**Macaca fascicularis COP9 signalosome complex subunit 4 (COPS4)**

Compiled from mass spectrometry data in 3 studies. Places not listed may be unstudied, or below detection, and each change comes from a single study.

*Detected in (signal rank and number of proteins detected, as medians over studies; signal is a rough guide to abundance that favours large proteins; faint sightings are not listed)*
* spinal cord  rank 460 of 5200 (1 study)
* cerebral cortex  rank 570 of 5300 (1 study)
* liver  rank 1900 of 4300 (1 study)

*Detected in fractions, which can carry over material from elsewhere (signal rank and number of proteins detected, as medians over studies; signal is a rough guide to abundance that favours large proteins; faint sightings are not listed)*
* cerebral cortex, synaptosomes  rank 1500 of 7900 (1 study)